Title: SHANK2 SH3 and multiple ankyrin repeat domains 2, Sus scrofa

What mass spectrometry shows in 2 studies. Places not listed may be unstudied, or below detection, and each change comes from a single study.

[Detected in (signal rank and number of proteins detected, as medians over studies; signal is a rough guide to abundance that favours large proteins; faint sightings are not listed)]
* cerebral cortex | rank 2100 of 4600 (1 study)
* caudate nucleus | rank 2300 of 5100 (1 study)
* pancreas | rank 4100 of 6900 (1 study)